## prpf3 – Pre-mRNA-splicing factor 3 in Danio rerio

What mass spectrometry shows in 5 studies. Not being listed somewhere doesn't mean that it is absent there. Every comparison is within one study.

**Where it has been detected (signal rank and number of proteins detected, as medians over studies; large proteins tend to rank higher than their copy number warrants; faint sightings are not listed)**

PAC2 cells; no. 2200 of 6400 (1 study)
liver; no. 2300 of 5200 (1 study)
larva; no. 2900 of 6000 (1 study)
atrium; no. 3100 of 5300 (1 study)
ventricle; no. 3100 of 5000 (1 study)
larval trunk; no. 3500 of 5700 (1 study)

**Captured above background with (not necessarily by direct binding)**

AHA-labeled (4 mM, 48 h) vs unlabeled control, in BONCAT (DBCO-agarose click) pull-downs from whole zebrafish larvae: 4.7x (n=3)